## CTHT_0040650 (Xaa-Pro aminopeptidase) in Chaetomium thermophilum [G0SA15]

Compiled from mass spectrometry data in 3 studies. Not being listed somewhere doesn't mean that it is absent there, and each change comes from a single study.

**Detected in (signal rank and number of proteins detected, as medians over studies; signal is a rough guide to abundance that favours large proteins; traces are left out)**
• cultured cells [#2000 of 5000 (1 study)]
• mycelium [#2600 of 3700 (1 study)]

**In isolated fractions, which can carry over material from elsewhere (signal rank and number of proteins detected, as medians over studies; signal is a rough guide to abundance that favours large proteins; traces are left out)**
• cultured cells, high-molecular-weight SEC fractions [#900 of 3000 (1 study)]